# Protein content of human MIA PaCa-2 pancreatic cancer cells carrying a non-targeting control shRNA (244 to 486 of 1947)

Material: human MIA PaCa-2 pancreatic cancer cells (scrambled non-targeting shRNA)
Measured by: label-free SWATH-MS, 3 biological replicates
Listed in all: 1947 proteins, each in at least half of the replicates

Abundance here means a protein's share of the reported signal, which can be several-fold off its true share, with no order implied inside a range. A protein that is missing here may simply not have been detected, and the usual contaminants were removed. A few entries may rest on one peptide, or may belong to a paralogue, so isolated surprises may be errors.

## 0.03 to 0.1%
Gene name	Protein name
AARS1	Alanine--tRNA ligase, cytoplasmic
ACADVL	Very long-chain specific acyl-CoA dehydrogenase, mitochondrial
ACAT1	Acetyl-CoA acetyltransferase, mitochondrial
ACO2	Aconitate hydratase, mitochondrial
ACOT7	Cytosolic acyl coenzyme A thioester hydrolase
ACTR3	Actin-related protein 3
AHNAK2	Protein AHNAK2
AK2	Adenylate kinase 2, mitochondrial
AKR1C1	Aldo-keto reductase family 1 member C1
AKR1C3	Aldo-keto reductase family 1 member C3
ALDH1A1	Aldehyde dehydrogenase 1A1
ALYREF	THO complex subunit 4
ANXA2P2	Putative annexin A2-like protein
APEX1	DNA repair nuclease/redox regulator APEX1
ARF1	ADP-ribosylation factor 1
ARPC4	Actin-related protein 2/3 complex subunit 4
ATP5F1D	ATP synthase F(1) complex subunit delta, mitochondrial
ATP5PO	ATP synthase peripheral stalk subunit OSCP, mitochondrial
CACYBP	Calcyclin-binding protein
CAD	Multifunctional protein CAD
CALR	Calreticulin
CALU	Calumenin
CAND1	Cullin-associated NEDD8-dissociated protein 1
CAPN2	Calpain-2 catalytic subunit
CAPRIN1	Caprin-1
CAPZA1	F-actin-capping protein subunit alpha-1
CAST	Calpastatin
CBR1	Carbonyl reductase [NADPH] 1
CDC42	Cell division control protein 42 homolog
CKAP4	Cytoskeleton-associated protein 4
CLTA	Clathrin light chain A
CNBP	CCHC-type zinc finger nucleic acid binding protein
COPA	Coatomer subunit alpha
COX5A	Cytochrome c oxidase subunit 5A, mitochondrial
CPSF7	Cleavage and polyadenylation specificity factor subunit 7
CTSD	Cathepsin D
DARS1	Aspartate--tRNA ligase, cytoplasmic
DBN1	Drebrin
DDX17	Probable ATP-dependent RNA helicase DDX17
DDX3X	ATP-dependent RNA helicase DDX3X
DNM1L	Dynamin-1-like protein
DUT	Deoxyuridine 5'-triphosphate nucleotidohydrolase, mitochondrial
DYNC1H1	Cytoplasmic dynein 1 heavy chain 1
ECHS1	Enoyl-CoA hydratase, mitochondrial
EEF1A2	Elongation factor 1-alpha 2
EFTUD2	116 kDa U5 small nuclear ribonucleoprotein component
EIF2S1	Eukaryotic translation initiation factor 2 subunit 1
EIF2S3	Eukaryotic translation initiation factor 2 subunit 3
EIF3A	Eukaryotic translation initiation factor 3 subunit A
EIF3B	Eukaryotic translation initiation factor 3 subunit B
EIF3C	Eukaryotic translation initiation factor 3 subunit C
EIF4A2	Eukaryotic initiation factor 4A-II
EIF4B	Eukaryotic translation initiation factor 4B
EIF4G1	Eukaryotic translation initiation factor 4 gamma 1
ENO2	Gamma-enolase
EPRS1	Bifunctional glutamate/proline--tRNA ligase
ETF1	Eukaryotic peptide chain release factor subunit 1
FAU	Ubiquitin-like FUBI-ribosomal protein eS30 fusion protein
FKBP3	Peptidyl-prolyl cis-trans isomerase FKBP3
FKBP4	Peptidyl-prolyl cis-trans isomerase FKBP4
FUS	RNA-binding protein FUS
GANAB	Neutral alpha-glucosidase AB
GLRX3	Glutaredoxin-3
GLUD1	Glutamate dehydrogenase 1, mitochondrial
GMPS	GMP synthase [glutamine-hydrolyzing]
GNPDA1	Glucosamine-6-phosphate deaminase 1
GOT1	Aspartate aminotransferase, cytoplasmic
GPI	Glucose-6-phosphate isomerase
GPRC5A	Retinoic acid-induced protein 3
H2BC11	Histone H2B type 1-J
H2BC21	Histone H2B type 2-E
H3C15	Histone H3.2
HADHB	Trifunctional enzyme subunit beta, mitochondrial
HARS1	Histidine--tRNA ligase, cytoplasmic
HEBP1	Heme-binding protein 1
HMGA1	High mobility group protein HMG-I/HMG-Y
HMGB1	High mobility group protein B1
HMGB2	High mobility group protein B2
HMGB3	High mobility group protein B3
HNRNPA1L2	Heterogeneous nuclear ribonucleoprotein A1-like 2
HNRNPA3	Heterogeneous nuclear ribonucleoprotein A3
HNRNPH3	Heterogeneous nuclear ribonucleoprotein H3
HNRNPR	Heterogeneous nuclear ribonucleoprotein R
HPRT1	Hypoxanthine-guanine phosphoribosyltransferase
HSD17B4	Peroxisomal multifunctional enzyme type 2
ILF2	Interleukin enhancer-binding factor 2
ILF3	Interleukin enhancer-binding factor 3
IMMT	MICOS complex subunit MIC60
IMPDH2	Inosine-5'-monophosphate dehydrogenase 2
IPO7	Importin-7
ITGB1	Integrin beta-1
JPT1	Jupiter microtubule associated homolog 1
KARS1	Lysine--tRNA ligase
KPNA2	Importin subunit alpha-1
KTN1	Kinectin
LAMP1	Lysosome-associated membrane glycoprotein 1
LARS1	Leucine--tRNA ligase, cytoplasmic
LASP1	LIM and SH3 domain protein 1
MACROH2A1	Core histone macro-H2A.1
MATR3	Matrin-3
MCM7	DNA replication licensing factor MCM7
MKI67	Proliferation marker protein Ki-67
MYH10	Myosin-10
MYOF	Myoferlin
NAP1L1	Nucleosome assembly protein 1-like 1
NASP	Nuclear autoantigenic sperm protein
NONO	Non-POU domain-containing octamer-binding protein
NOP2	28S rRNA (cytosine(4447)-C(5))-methyltransferase
NPEPPS	Puromycin-sensitive aminopeptidase
OAT	Ornithine aminotransferase, mitochondrial
OGDH	2-oxoglutarate dehydrogenase complex component E1
OLA1	Obg-like ATPase 1
PA2G4	Proliferation-associated protein 2G4
PARP1	Poly [ADP-ribose] polymerase 1
PCBP2	Poly(rC)-binding protein 2
PCNA	Proliferating cell nuclear antigen
PDIA4	Protein disulfide-isomerase A4
PGAM1	Phosphoglycerate mutase 1
PLIN3	Perilipin-3
PODXL	Podocalyxin
PPA1	Inorganic pyrophosphatase
PPP2R1A	Serine/threonine-protein phosphatase 2A 65 kDa regulatory subunit A alpha isoform
PRDX2	Peroxiredoxin-2
PRDX3	Thioredoxin-dependent peroxide reductase, mitochondrial
PRMT1	Protein arginine N-methyltransferase 1
PRPF8	Pre-mRNA-processing-splicing factor 8
PSAT1	Phosphoserine aminotransferase
PSMA1	Proteasome subunit alpha type-1
PSMA5	Proteasome subunit alpha type-5
PSMA6	Proteasome subunit alpha type-6
PSMB1	Proteasome subunit beta type-1
PSMD11	26S proteasome non-ATPase regulatory subunit 11
PSMD13	26S proteasome non-ATPase regulatory subunit 13
PSMD2	26S proteasome non-ATPase regulatory subunit 2
PSME1	Proteasome activator complex subunit 1
PTBP1	Polypyrimidine tract-binding protein 1
PTGES3	Prostaglandin E synthase 3
PTMA	Prothymosin alpha
RAB10	Ras-related protein Rab-10
RAB1A	Ras-related protein Rab-1A
RAB2A	Ras-related protein Rab-2A
RAB8A	Ras-related protein Rab-8A
RAC1	Ras-related C3 botulinum toxin substrate 1
RAC3	Ras-related C3 botulinum toxin substrate 3
RANBP1	Ran-specific GTPase-activating protein
RANGAP1	Ran GTPase-activating protein 1
RARS1	Arginine--tRNA ligase, cytoplasmic
RBBP4	Histone-binding protein RBBP4
RBBP7	Histone-binding protein RBBP7
RBMX	RNA-binding motif protein, X chromosome
RCN1	Reticulocalbin-1
RECQL	ATP-dependent DNA helicase Q1
RHOA	Transforming protein RhoA
RHOC	Rho-related GTP-binding protein RhoC
RPL10	Large ribosomal subunit protein uL16
RPL12	Large ribosomal subunit protein uL11
RPL13A	Large ribosomal subunit protein uL13
RPL14	Large ribosomal subunit protein eL14
RPL15	Large ribosomal subunit protein eL15
RPL17	Large ribosomal subunit protein uL22
RPL18A	Large ribosomal subunit protein eL20
RPL19	Large ribosomal subunit protein eL19
RPL22	Large ribosomal subunit protein eL22
RPL23	Large ribosomal subunit protein uL14
RPL23A	Large ribosomal subunit protein uL23
RPL24	Large ribosomal subunit protein eL24
RPL26	Large ribosomal subunit protein uL24
RPL27	Large ribosomal subunit protein eL27
RPL29	Large ribosomal subunit protein eL29
RPL3	Large ribosomal subunit protein uL3
RPL30	Large ribosomal subunit protein eL30
RPL31	Large ribosomal subunit protein eL31
RPL34	Large ribosomal subunit protein eL34
RPL35	Large ribosomal subunit protein uL29
RPL36	Large ribosomal subunit protein eL36
RPL38	Large ribosomal subunit protein eL38
RPL5	Large ribosomal subunit protein uL18
RPL9	Large ribosomal subunit protein uL6
RPS10	Small ribosomal subunit protein eS10
RPS11	Small ribosomal subunit protein uS17
RPS14	Small ribosomal subunit protein uS11
RPS21	Small ribosomal subunit protein eS21
RPS26	Small ribosomal subunit protein eS26
RPS26P11	Putative ribosomal protein eS26-like
RPS28	Small ribosomal subunit protein eS28
RTN4	Reticulon-4
RUVBL1	RuvB-like 1
RUVBL2	RuvB-like 2
SARNP	SAP domain-containing ribonucleoprotein
SARS1	Serine--tRNA ligase, cytoplasmic
SEPTIN2	Septin-2
SERPINH1	Serpin H1
SF3B2	Splicing factor 3B subunit 2
SF3B3	Splicing factor 3B subunit 3
SFXN1	Sideroflexin-1
SH3BGRL3	SH3 domain-binding glutamic acid-rich-like protein 3
SHMT2	Serine hydroxymethyltransferase, mitochondrial
SKP1	S-phase kinase-associated protein 1
SLC25A3	Solute carrier family 25 member 3
SLC25A4	ADP/ATP translocase 1
SMS	Spermine synthase
SND1	Staphylococcal nuclease domain-containing protein 1
SNRNP200	U5 small nuclear ribonucleoprotein 200 kDa helicase
SNRPB	Small nuclear ribonucleoprotein-associated proteins B and B'
SPTAN1	Spectrin alpha chain, non-erythrocytic 1
SQSTM1	Sequestosome-1
SRI	Sorcin
SRRM2	Serine/arginine repetitive matrix protein 2
SRSF3	Serine/arginine-rich splicing factor 3
SRSF4	Serine/arginine-rich splicing factor 4
SRSF5	Serine/arginine-rich splicing factor 5
SRSF6	Serine/arginine-rich splicing factor 6
SSB	Lupus La protein
SSBP1	Single-stranded DNA-binding protein, mitochondrial
SSRP1	FACT complex subunit SSRP1
ST13	Hsc70-interacting protein
STOML2	Stomatin-like protein 2, mitochondrial
STRAP	Serine-threonine kinase receptor-associated protein
SUMO2	Small ubiquitin-related modifier 2
SUMO3	Small ubiquitin-related modifier 3
TAF15	TATA-binding protein-associated factor 2N
TARS1	Threonine--tRNA ligase 1, cytoplasmic
TCOF1	Treacle protein
TLN1	Talin-1
TMPO	Lamina-associated polypeptide 2, isoforms beta/gamma
TNPO1	Transportin-1
TPM4	Tropomyosin alpha-4 chain
TPR	Nucleoprotein TPR
TRAP1	Heat shock protein 75 kDa, mitochondrial
TTC1	Tetratricopeptide repeat protein 1
TXNDC5	Thioredoxin domain-containing protein 5
UAP1	UDP-N-acetylhexosamine pyrophosphorylase
UBE2L3	Ubiquitin-conjugating enzyme E2 L3
UBE2N	Ubiquitin-conjugating enzyme E2 N
UQCRC1	Cytochrome b-c1 complex subunit 1, mitochondrial
USP5	Ubiquitin carboxyl-terminal hydrolase 5
VPS35	Vacuolar protein sorting-associated protein 35
XPO1	Exportin-1
XRCC5	X-ray repair cross-complementing protein 5
YARS1	Tyrosine--tRNA ligase, cytoplasmic
YBX1	Y-box-binding protein 1
YWHAB	14-3-3 protein beta/alpha
ZYX	Zyxin